Sus scrofa Exocyst complex component 5 (EXOC5)

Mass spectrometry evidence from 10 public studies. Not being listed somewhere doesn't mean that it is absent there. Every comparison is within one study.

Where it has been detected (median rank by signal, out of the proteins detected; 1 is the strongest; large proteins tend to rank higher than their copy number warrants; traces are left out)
pancreas | no. 1200 of 6900 (1 study)
artery | no. 890 of 2100 (1 study)
caudate nucleus | no. 1500 of 5100 (1 study)
cerebral cortex | no. 1900 of 4600 (1 study)
liver | no. 2200 of 5600 (1 study)
pancreatic ductal organoids | no. 2600 of 8300 (1 study)
kidney | no. 1800 of 3300 (1 study)
anterior pituitary cells | no. 3000 of 6400 (1 study)
lung | no. 2600 of 4600 (1 study)
right ventricle | no. 2800 of 5000 (1 study)
left atrium | no. 3000 of 5200 (1 study)
right atrium | no. 3000 of 5200 (1 study)
left ventricle | no. 3100 of 5000 (1 study)
lung | no. 3600 of 6100 (1 study)